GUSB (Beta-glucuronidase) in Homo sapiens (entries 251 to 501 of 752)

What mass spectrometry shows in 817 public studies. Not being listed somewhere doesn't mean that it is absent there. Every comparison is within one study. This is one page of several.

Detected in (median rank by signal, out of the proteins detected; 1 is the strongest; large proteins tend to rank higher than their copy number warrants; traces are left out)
MDA-MB-231 cells [#2300 of 6400 (14 studies, middle half 1800 to 3300)]
U937 cells [#2100 of 5400 (6 studies, 1500 to 3400)]
THP-1 macrophages (Homo sapiens with Vaccinia virus) [#2400 of 7200 (1 study)]
mature monocyte-derived dendritic cells (Homo sapiens with human herpesvirus 1) [#1800 of 3800 (1 study)]
BT-474 cells [#2200 of 5800 (4 studies, 1400 to 3400)]
A549-ACE2 cells [#2300 of 6300 (1 study)]
iPSC-derived endothelial cells [#2400 of 6700 (1 study)]
oral squamous cell carcinoma [#2000 of 4600 (1 study)]
THP-1 cells [#2200 of 5500 (14 studies, middle half 1400 to 2400)]
ABC-1 cells [#1700 of 3300 (1 study)]
UPMM3 cells [#1700 of 3200 (1 study)]
mature monocyte-derived dendritic cells (Homo sapiens with human herpesvirus 2) [#1800 of 3800 (1 study)]
mammary xenograft tumor (Homo sapiens with Mus musculus) [#2600 of 8100 (1 study)]
BT-549 cells [#2500 of 7000 (3 studies, 1900 to 3700)]
mature monocyte-derived dendritic cells [#1800 of 3800 (1 study)]
cancer-associated fibroblasts [#2400 of 6700 (2 studies, 880 to 4000)]
LNCaP AI cells [#2400 of 6700 (1 study)]
monocyte-derived mature dendritic cells (Homo sapiens with Human alphaherpesvirus 1) [#1900 of 3900 (1 study)]
PNT1A cells [#2200 of 5300 (1 study)]
liver sinusoidal endothelial cells [#2500 of 6800 (1 study)]
visceral adipose tissue [#1500 of 2500 (1 study)]
U-87 MG cells [#2200 of 5400 (2 studies, 1100 to 3300)]
NCI-H1568 cells [#2500 of 7200 (1 study)]
renal proximal tubular epithelial cells (Homo sapiens with BK polyomavirus) [#2600 of 7500 (1 study)]
pancreatic tumor epithelium [#1700 of 3200 (1 study)]
OMM2.3 cells [#1700 of 3300 (1 study)]
MCF-7 cells [#2400 of 6400 (19 studies, middle half 1800 to 2600)]
renal proximal tubular epithelial cells [#2600 of 7500 (1 study)]
UPMM2 cells [#1600 of 3000 (1 study)]
monocyte-derived mature dendritic cells (Homo sapiens with Human alphaherpesvirus 2) [#1900 of 3900 (1 study)]
feces (microbial community with Homo sapiens) [#1700 of 3000 (1 study)]
DLD-1 cells [#2700 of 7800 (4 studies, 2400 to 3600)]
MDA-MB-468 cells [#2500 of 6700 (3 studies, 1700 to 3900)]
K562 cells [#2400 of 6100 (17 studies, middle half 1500 to 2600)]
decidua [#1300 of 1900 (1 study)]
hESC-derived organoids [#2600 of 7200 (1 study)]
OPM-2 cells [#2700 of 8100 (1 study)]
MKN45 cells [#1500 of 2400 (1 study)]
K029A cells [#2500 of 6600 (1 study)]
IGROV1 cells [#2200 of 5200 (1 study)]
thoracic aorta [#2500 of 6800 (1 study)]
N/TERT-1 keratinocytes [#2600 of 6900 (1 study)]
T-ALL cells [#2700 of 7500 (1 study)]
SK-HEP-1 cells [#1900 of 3600 (1 study)]
brown adipocytes [#1700 of 3100 (1 study)]
LP-1 cells [#2800 of 8100 (1 study)]
A549-ACE2 cells (Homo sapiens with Severe acute respiratory syndrome coronavirus 2) [#2500 of 6300 (1 study)]
sperm [#2100 of 4500 (4 studies, 1500 to 2900)]
HFFF2 cells [#2600 of 6700 (1 study)]
tear fluid [#1700 of 3100 (4 studies, 1400 to 1900)]
monocyte-derived mature dendritic cells [#2000 of 3900 (1 study)]
22Rv1 cells [#2400 of 6000 (5 studies, 1300 to 2900)]
HCC1937 cells [#2000 of 4100 (1 study)]
hepatic progenitor cells [#1900 of 3400 (1 study)]
CD8+ CAR-T cells [#2600 of 6400 (1 study)]
bladder cancer cell lines [#2300 of 4900 (1 study)]
OCI-AML3 cells [#2200 of 4500 (2 studies, 2000 to 2400)]
LX-2 cells [#2800 of 7300 (2 studies, 2300 to 3300)]
U1 cells (Homo sapiens with Human immunodeficiency virus 1) [#2600 of 6400 (1 study)]
KG-1a cells [#2500 of 6000 (1 study)]
KM12L4a cells [#2400 of 5600 (1 study)]
aortic valve [#2000 of 3800 (1 study)]
Calu-3 cells (Homo sapiens with Severe acute respiratory syndrome coronavirus 2) [#2800 of 7400 (4 studies, 2400 to 4500)]
KURAMOCHI cells [#2300 of 5100 (1 study)]
Ewing sarcoma xenograft tumors (Homo sapiens with Mus musculus) [#2500 of 5600 (1 study)]
colorectal cancer organoids [#2600 of 6300 (2 studies, 1500 to 3700)]
OCI cells [#1800 of 2900 (1 study)]
stem cell-derived islets [#2300 of 4700 (1 study)]
colon submucosa/wall [#1800 of 3000 (1 study)]
LS1034 cells [#3000 of 7900 (1 study)]
PL-21 cells [#2500 of 5700 (1 study)]
glioblastoma cells [#2800 of 6800 (4 studies, 2000 to 7100)]
left ventricle myocardium [#1800 of 2800 (1 study)]
U2OS cells [#2800 of 6700 (11 studies, middle half 1800 to 3600)]
iPSC-derived cardiac cells [#2800 of 6800 (1 study)]
GAMG cells [#2700 of 6600 (1 study)]
cytotrophoblast progenitor cells [#1800 of 2900 (1 study)]
iPSC-derived midbrain dopaminergic neurons [#2800 of 6800 (2 studies, 2200 to 3400)]
PLB-985 cells [#2600 of 5900 (1 study)]
HUVEC [#3000 of 7500 (4 studies, 1900 to 4300)]
T2 cells [#2400 of 4700 (1 study)]
OE33 cells [#2500 of 5500 (1 study)]
MO3.13 cells [#1900 of 3100 (1 study)]
HGEK-16 gingival keratinocytes (Homo sapiens with Aggregatibacter aphrophilus) [#2000 of 3300 (1 study)]
BT-20 cells [#2700 of 6000 (2 studies, 2400 to 3000)]
conventional CD4+ T cells [#1900 of 3000 (1 study)]
KYSE-270 cells [#3200 of 8300 (1 study)]
adipocytes [#2100 of 3700 (2 studies, 1600 to 2700)]
OCI-AML2 cells [#2500 of 5200 (2 studies, 2100 to 2900)]
HFFF2 cells (Homo sapiens with Human betaherpesvirus 5) [#2900 of 6800 (1 study)]
RS4;11 cells [#2700 of 5800 (1 study)]
fibroblasts (Homo sapiens with Human betaherpesvirus 5) [#2900 of 6900 (1 study)]
pancreatic islets [#2400 of 4700 (3 studies, 1700 to 3200)]
T-REx-293 cells [#3300 of 8900 (1 study)]
1321N1 cells [#3700 of 11000 (1 study)]
SW480 cells [#3200 of 7900 (5 studies, 2200 to 4300)]
Burkitt lymphoma tumor [#2500 of 4900 (1 study)]
A673 cells [#2700 of 5900 (2 studies, 2200 to 3300)]
HGEK-16 gingival keratinocytes [#2000 of 3100 (1 study)]
exocrine pancreas [#2700 of 5800 (2 studies, 2400 to 3100)]
induced hepatocytes [#2700 of 5900 (1 study)]
honeycomb cyst airway [#2100 of 3500 (1 study)]
mitral valve [#2000 of 3000 (1 study)]
BE(2)-C cells [#3100 of 7400 (1 study)]
HL-60 cells [#2700 of 5700 (3 studies, 1700 to 3500)]
iPSC-derived astrocytes [#3000 of 6900 (3 studies, 1300 to 3700)]
KGN cells [#2400 of 4600 (2 studies, 2000 to 2900)]
Caco-2 cells [#2600 of 5200 (3 studies, 680 to 3500)]
fibroblasts [#3000 of 7000 (4 studies, 2100 to 3400)]
H4 cells [#2600 of 5100 (1 study)]
skin fibroblasts [#2400 of 4500 (4 studies, 1800 to 2900)]
craniopharyngioma [#2200 of 3600 (1 study)]
THP-1 cells (Homo sapiens with Semliki Forest virus) [#2600 of 4900 (1 study)]
PC-3 cells [#3000 of 6600 (6 studies, 2400 to 5300)]
HGEK-16 gingival keratinocytes (Homo sapiens with Aggregatibacter actinomycetemcomitans) [#2100 of 3300 (1 study)]
osteosarcoma cells [#3100 of 7100 (1 study)]
RPTEC/TERT1 cells [#2300 of 4000 (1 study)]
SUM159PT cells [#2700 of 5600 (2 studies, 1800 to 3600)]
hepatic stellate cells [#2900 of 6400 (1 study)]
OVCAR-8 cells [#2900 of 6300 (2 studies, 1700 to 4100)]
Caco-2 cells (Homo sapiens with Severe acute respiratory syndrome coronavirus 2) [#2700 of 5200 (3 studies, 1900 to 3600)]
OCI-Ly1 cells [#3300 of 7900 (1 study)]
brain [#3000 of 6300 (1 study)]
THP-1 cells (Homo sapiens with Mycobacterium marinum) [#2100 of 3100 (1 study)]
diffuse intrinsic pontine glioma cells [#2100 of 3300 (1 study)]
pancreatic cancer cell lines [#2200 of 3500 (1 study)]
HEK293T cells [#3200 of 7300 (13 studies, middle half 3000 to 4200)]
UM-UC-3 cells [#2100 of 3100 (1 study)]
SH-SY5Y cells [#3500 of 8400 (7 studies, 1000 to 6100)]
HGEK-16 gingival keratinocytes (Homo sapiens with Aggregatibacter aphrophilus with Aggregatibacter actinomycetemcomitans) [#2200 of 3300 (1 study)]
pancreatic cancer cells [#3000 of 5900 (2 studies, 1500 to 4400)]
KBM-7 cells [#3400 of 7500 (1 study)]
A549 cells (Homo sapiens with Influenza A virus) [#3600 of 8800 (2 studies, 3600 to 3700)]
T cells [#2700 of 4800 (4 studies, 1700 to 2800)]
heart left ventricle [#3200 of 6800 (2 studies, 2800 to 3600)]
WM239A cells [#3300 of 7200 (1 study)]
myocardium [#3000 of 6000 (1 study)]
limbal epithelial stem cells [#2500 of 4100 (1 study)]
SW620 cells [#3200 of 6800 (3 studies, 2700 to 3400)]
HT-29 cells [#3600 of 8300 (4 studies, 2500 to 5200)]
SD-1 cells [#3000 of 5700 (1 study)]
fibroblasts (Homo sapiens with Murine respirovirus) [#3400 of 7300 (1 study)]
embryonic stem cells [#3600 of 8100 (4 studies, 2800 to 4300)]
luminal progenitor cells [#3100 of 5800 (1 study)]
MIA PaCa-2 cells [#3200 of 6500 (6 studies, 2400 to 3900)]
activated CD4+ T cells [#2400 of 3400 (1 study)]
HepAD38 cells [#2700 of 4400 (1 study)]
lung microvascular endothelial cells [#2700 of 4600 (1 study)]
C-28/I2 cells [#2500 of 3800 (1 study)]
RC-K8 cells [#3600 of 7800 (1 study)]
tonsil [#2900 of 5000 (1 study)]
dermal microvascular endothelial cells [#3300 of 6700 (2 studies, 2600 to 4100)]
HEL cells [#3000 of 5500 (1 study)]
Huh7 cells [#3500 of 7600 (7 studies, 1100 to 5700)]
Calu-3 cells [#3500 of 7400 (2 studies, 2600 to 4400)]
ERα-CALUX cells [#2800 of 4700 (1 study)]
cholangiocytes [#3500 of 7500 (1 study)]
H1299 cells [#3500 of 7500 (2 studies, 3500 to 3600)]
HT-1080 cells [#3300 of 6500 (2 studies, 2500 to 4200)]
HFF-1 cells [#3500 of 7200 (2 studies, 3400 to 3600)]
A431 cells [#3700 of 7900 (3 studies, 2700 to 4100)]
LPS141 cells [#3400 of 6600 (1 study)]
cortical organoids [#2900 of 4800 (1 study)]
mesenchymal stem cells [#3300 of 6300 (1 study)]
CD4+ CAR-T cells [#3000 of 5100 (1 study)]
HEL92.1.7 cells [#3200 of 5800 (1 study)]
SW1990 cells [#3500 of 7000 (1 study)]
induced pluripotent stem cells [#3700 of 7700 (10 studies, middle half 3600 to 4200)]
dermal lymphatic endothelial cells [#2900 of 4600 (1 study)]
giant cell tumor of bone cells [#3500 of 7000 (1 study)]
peripheral blood leukocytes [#2700 of 4100 (1 study)]
cardiac organoids [#3400 of 6600 (1 study)]
RCC4 cells [#3400 of 6300 (1 study)]
ovarian clear cell carcinoma cells [#3300 of 6100 (1 study)]
DKFZ-BT40 cells [#3200 of 5600 (1 study)]
HEK293 cells [#3600 of 7200 (25 studies, middle half 3100 to 4500)]
osteoblasts [#3600 of 7100 (1 study)]
iPSC-derived neural cells [#3900 of 8300 (1 study)]
PANC-1 cells [#3900 of 8200 (2 studies, 3700 to 4200)]
cardiac fibroblasts [#2700 of 3900 (1 study)]
Flp-In 293 cells [#3800 of 7700 (1 study)]
NCI-H2030 cells [#3300 of 5600 (2 studies, 3200 to 3400)]
iPSC-derived midbrain progenitor cells [#3600 of 6700 (1 study)]
coronary artery smooth muscle cells [#2800 of 4000 (1 study)]
iPSC-derived myoblasts [#3400 of 5700 (1 study)]
skin organoid epidermis [#3800 of 7100 (1 study)]
brain microvascular endothelial cells [#3100 of 4900 (3 studies, 2600 to 5100)]
tumor pericytes [#3400 of 5600 (1 study)]
organotypic epidermis [#3700 of 6700 (1 study)]
A375 cells [#3700 of 6500 (8 studies, middle half 3300 to 4100)]
iPSC-derived astrocytes (Homo sapiens with JC polyomavirus) [#4000 of 7600 (1 study)]
SW1463 cells [#4300 of 8600 (1 study)]
skeletal muscle [#3100 of 4400 (2 studies, 2900 to 3200)]
A2780 cells [#3200 of 4900 (1 study)]
Jurkat cells [#4000 of 7600 (6 studies, 2100 to 4500)]
SK-OV-3 cells [#3200 of 4900 (1 study)]
neurons [#3500 of 5800 (1 study)]
HepG2 cells [#4100 of 7800 (11 studies, middle half 3600 to 4300)]
telencephalic organoids [#3600 of 5900 (1 study)]
low-grade serous ovarian carcinoma cell lines [#3400 of 5500 (1 study)]
SK-N-BE(2) cells [#4100 of 7600 (1 study)]
HCT116 cells [#4000 of 7100 (12 studies, middle half 3700 to 4300)]
lymphoma cell lines [#4500 of 9100 (1 study)]
HaCaT cells [#4500 of 9000 (2 studies, 4400 to 4500)]
double-positive cells [#3600 of 5800 (1 study)]
cultured cancer cells [#4300 of 8300 (1 study)]
RPE1 cells [#3400 of 5100 (2 studies, 3200 to 3500)]
H441 cells [#4200 of 7700 (2 studies, 4000 to 4400)]
SK-MEL-2 cells [#3800 of 6600 (1 study)]
granulosa cells [#3400 of 5200 (2 studies, 3100 to 3700)]
MD55A3 cells [#4200 of 7700 (1 study)]
RKO cells [#4100 of 7300 (2 studies, 3700 to 4400)]
MCF10A cells [#3900 of 6800 (4 studies, 2200 to 4300)]
SU.86.86 cells [#4300 of 7900 (1 study)]
A549 cells [#4100 of 7400 (14 studies, middle half 3900 to 4600)]
HAP1 cells [#4100 of 7200 (8 studies, middle half 3500 to 4300)]
left ventricle [#3400 of 5000 (1 study)]
LM2 cells [#4200 of 7400 (1 study)]
KM12C cells [#4000 of 6800 (1 study)]
frontal cortex [#3600 of 5500 (2 studies, 2700 to 4500)]
lentoid bodies [#4500 of 8700 (1 study)]
MEL202 R625G-DEG cells [#4400 of 7900 (1 study)]
right atrium [#3600 of 5200 (2 studies, 3500 to 3600)]
GP2d cells [#3900 of 6200 (1 study)]
placenta barrier model [#4100 of 7000 (1 study)]
interventricular septum [#3600 of 5400 (1 study)]
colon cancer cells [#3900 of 6100 (1 study)]
umbilical vein endothelial cells [#3700 of 5600 (2 studies)]
JHOC-5 cells [#4100 of 6900 (2 studies, 2600 to 5700)]
MOLT-4 cells [#3900 of 6100 (1 study)]
LS174T cells [#3900 of 6000 (1 study)]
MRC-5 cells [#3900 of 5900 (1 study)]
MelJuSo cells [#4100 of 6700 (1 study)]
cancer cell lines [#4200 of 6900 (2 studies, 3900 to 4500)]
foreskin fibroblasts [#4800 of 9000 (1 study)]
stem cell-derived cerebral organoids [#3800 of 5600 (1 study)]
AsPC-1 cells [#4200 of 6700 (1 study)]
HFFF-TERT fibroblasts (Homo sapiens with human cytomegalovirus) [#4400 of 7300 (1 study)]
SK-MEL-147 cells [#4600 of 8000 (1 study)]
KM12SM cells [#4300 of 6700 (1 study)]
EBC-1 cells [#4400 of 7100 (1 study)]
neural progenitor cells [#4200 of 6500 (2 studies, 3600 to 4800)]
A549 cells (Homo sapiens with Simian adenovirus Y25 with Severe acute respiratory syndrome coronavirus 2) [#4200 of 6400 (1 study)]
A549-hACE2 cells [#4300 of 6700 (1 study)]
SKOV3-IP1 cells [#4200 of 6300 (1 study)]
OECM-1 cells [#4300 of 6700 (1 study)]
Flp-In T-REx 293 cells [#4800 of 8300 (1 study)]
bone marrow mesenchymal stem cells [#4500 of 7100 (1 study)]
fibroblasts (Homo sapiens with human cytomegalovirus) [#4300 of 6600 (1 study)]
MEG-01 cells [#4600 of 7300 (2 studies, 4500 to 4700)]
SNU-C5 cells (Homo sapiens with Escherichia coli) [#5200 of 9100 (1 study)]